## ppm-2 – 6-phosphogluconate dehydrogenase, decarboxylating in Neurospora crassa

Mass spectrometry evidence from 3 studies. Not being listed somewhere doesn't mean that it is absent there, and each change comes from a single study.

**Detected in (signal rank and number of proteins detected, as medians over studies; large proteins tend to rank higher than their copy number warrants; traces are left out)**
mycelium — #15 of 3600 (1 study)
conidia — #25 of 3600 (1 study)
cultured cells — #52 of 3200 (2 studies, 26 to 79)